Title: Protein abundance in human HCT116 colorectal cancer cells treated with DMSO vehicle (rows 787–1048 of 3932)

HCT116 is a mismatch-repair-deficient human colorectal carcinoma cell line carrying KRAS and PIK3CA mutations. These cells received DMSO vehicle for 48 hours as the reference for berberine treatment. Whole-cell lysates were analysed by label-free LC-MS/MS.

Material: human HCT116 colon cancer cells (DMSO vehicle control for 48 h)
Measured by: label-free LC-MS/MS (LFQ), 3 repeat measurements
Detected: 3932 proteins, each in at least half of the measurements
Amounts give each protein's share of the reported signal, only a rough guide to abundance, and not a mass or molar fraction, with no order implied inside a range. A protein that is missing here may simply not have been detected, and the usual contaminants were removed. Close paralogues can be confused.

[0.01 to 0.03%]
ABCF1 [Q8NE71]
ACAD9 [Q9H845]
ACO1 [P21399]
ACO2 [Q99798]
ACP1 [P24666]
ACSL3 [O95573]
ACTR1A [P61163]
ADSL [P30566]
AFDN [P55196]
AGPS [O00116]
AIFM1 [O95831]
AIMP1 [Q12904]
AKR1A1 [P14550]
ALDH1A3 [P47895]
ALDH1B1 [P30837]
ANXA4 [P09525]
ANXA7 [P20073]
AP1G1 [O43747]
AP3D1 [O14617]
APMAP [Q9HDC9]
ARF5 [P84085]
ARPC3 [O15145]
ATP1B3 [P54709]
ATXN2L [Q8WWM7]
BAZ1B [Q9UIG0]
BCLAF1 [Q9NYF8]
BOP1 [Q14137]
BZW2 [Q9Y6E2]
CAMK2D [Q13557]
CAPG [P40121]
CAPZA2 [P47755]
CARS1 [P49589]
CAST [P20810]
CAT [P04040]
CAV1 [Q03135]
CCDC47 [Q96A33]
CDC5L [Q99459]
CDH1 [P12830]
CDV3 [Q9UKY7]
CIRBP [Q14011]
CKAP5 [Q14008]
CKMT1A [P12532]
CLIC4 [Q9Y696]
CLTA [P09496]
CLUH [O75153]
CNBP [P62633]
CNN2 [Q99439]
COPE [O14579]
CORO1B [Q9BR76]
COX17 [Q14061]
COX6B1 [P14854]
CPSF6 [Q16630]
CRIP1 [P50238]
CSNK2B [P67870]
CTBP1 [Q13363]
CYFIP1 [Q7L576]
CYRIB [Q9NUQ9]
DCTN1 [Q14203]
DCTN2 [Q13561]
DCTPP1 [Q9H773]
DCXR [Q7Z4W1]
DDX19A [Q9NUU7]
DDX39A [O00148]
DEK [P35659]
DIS3 [Q9Y2L1]
DKC1 [O60832]
DLAT [P10515]
DLST [P36957]
DNAJB11 [Q9UBS4]
DNAJC7 [Q99615]
DNAJC8 [O75937]
DNM1L [O00429]
DNM2 [P50570]
DPP3 [Q9NY33]
DSG2 [Q14126]
EIF2AK2 [P19525]
EIF3K [Q9UBQ5]
EIF4E [P06730]
EIF5 [P55010]
ELAC2 [Q9BQ52]
ELOC [Q15369]
EPHX1 [P07099]
ERO1A [Q96HE7]
ERP44 [Q9BS26]
ESYT1 [Q9BSJ8]
EWSR1 [Q01844]
FAM3C [Q92520]
FAU [P62861]
FDXR [P22570]
FKBP3 [Q00688]
FTSJ3 [Q8IY81]
FUBP3 [Q96I24]
G3BP2 [Q9UN86]
GAA [P10253]
GDI1 [P31150]
GEMIN5 [Q8TEQ6]
GLA [P06280]
GNL3 [Q9BVP2]
GRB2 [P62993]
GRHPR [Q9UBQ7]
GRSF1 [Q12849]
GSS [P48637]
GTF2I [P78347]
H1-10 [Q92522]
HADHB [P55084]
HAT1 [O14929]
HCFC1 [P51610]
HK1 [P19367]
HMBS [P08397]
IDE [P14735]
IDH2 [P48735]
IDH3A [P50213]
IDH3B [O43837]
IGF2BP2 [Q9Y6M1]
IGF2BP3 [O00425]
IGF2R [P11717]
IPO9 [Q96P70]
ITGA2 [P17301]
ITGA3 [P26006]
ITPR3 [Q14573]
LETM1 [O95202]
LGALS3 [P17931]
LRRC47 [Q8N1G4]
LRRFIP1 [Q32MZ4]
MAGOHB [Q96A72]
MAPK1 [P28482]
ME1 [P48163]
METAP2 [P50579]
MRPS16 [Q9Y3D3]
MSH6 [P52701]
MTDH [Q86UE4]
MTHFD2 [P13995]
MTREX [P42285]
MVP [Q14764]
MYH14 [Q7Z406]
MYO1B [O43795]
NAA10 [P41227]
NAA50 [Q9GZZ1]
NCBP1 [Q09161]
NDRG1 [Q92597]
NDUFA4 [O00483]
NDUFV1 [P49821]
NMT1 [P30419]
NOMO3/NOMO2 [P69849]
NSF [P46459]
NSFL1C [Q9UNZ2]
NSUN2 [Q08J23]
NUP210 [Q8TEM1]
NUP98 [P52948]
OGDH [Q02218]
OTUB1 [Q96FW1]
PAFAH1B1 [P43034]
PAFAH1B3 [Q15102]
PAK2 [Q13177]
PCMT1 [P22061]
PDCD5 [O14737]
PDHA1 [P08559]
PDHB [P11177]
PDP1 [Q9P0J1]
PES1 [O00541]
PFDN5 [Q99471]
PGAM5 [Q96HS1]
PGM1 [P36871]
PGM2 [Q96G03]
PGM3 [O95394]
PGRMC1 [O00264]
PLCB3 [Q01970]
PNN [Q9H307]
POLR2B [P30876]
PPA2 [Q9H2U2]
PPAT [Q06203]
PPP3CA [Q08209]
PRPF40A [O75400]
PRPF6 [O94906]
PSMB2 [P49721]
PSMB4 [P28070]
PSMD14 [O00487]
PSMD4 [P55036]
PSMD5 [Q16401]
PSME3 [P61289]
PSPC1 [Q8WXF1]
PTPN11 [Q06124]
PYGB [P11216]
RAB10 [P61026]
RAB2A [P61019]
RAP1B/RAP1BL [P61224]
RBM25 [P49756]
RBM39 [Q14498]
RBM4 [Q9BWF3]
RDX [P35241]
RNF20 [Q5VTR2]
RNPEP [Q9H4A4]
RPS29 [P62273]
RRM2 [P31350]
RRP12 [Q5JTH9]
RTRAF [Q9Y224]
S100A16 [Q96FQ6]
SAE1 [Q9UBE0]
SAP18 [O00422]
SARNP [P82979]
SART3 [Q15020]
SBDS [Q9Y3A5]
SEC23B [Q15437]
SEPTIN11 [Q9NVA2]
SF3A3 [Q12874]
SGTA [O43765]
SH3BGRL3 [Q9H299]
SHTN1 [A0MZ66]
SLC1A5 [Q15758]
SLC2A1 [P11166]
SLIRP [Q9GZT3]
SMARCC1 [Q92922]
SMC1A [Q14683]
SMC4 [Q9NTJ3]
SMS [P52788]
SMU1 [Q2TAY7]
SNRNP40 [Q96DI7]
SNRPA [P09012]
SNRPA1 [P09661]
SNRPC [P09234]
SNRPG/SNRPGP15 [P62308]
SNU13 [P55769]
SON [P18583]
SRM [P19623]
SRP68 [Q9UHB9]
SSR4 [P51571]
STAT1 [P42224]
STT3A [P46977]
SYNE2 [Q8WXH0]
TBL3 [Q12788]
TCEA1 [P23193]
TCERG1 [O14776]
TCOF1 [Q13428]
TECR [Q9NZ01]
TFG [Q92734]
THOP1 [P52888]
TJP1 [Q07157]
TKFC [Q3LXA3]
TMED2 [Q15363]
TNPO3 [Q9Y5L0]
TOMM40 [O96008]
TOP2A [P11388]
TPD52 [P55327]
TRA2B [P62995]
TUBA1C [Q9BQE3]
TXLNA [P40222]
TXNDC17 [Q9BRA2]
U2AF1 [Q01081]
U2SURP [O15042]
UBA2 [Q9UBT2]
UBA6 [A0AVT1]
UBE2D3/UBE2D2 [P61077]
UBE2K [P61086]
UBE2O [Q9C0C9]
UBE2V1 [Q13404]
UHRF1 [Q96T88]
UNC45A [Q9H3U1]
USP14 [P54578]
VBP1 [P61758]
WDR3 [Q9UNX4]
XPO5 [Q9HAV4]
ZYX [Q15942]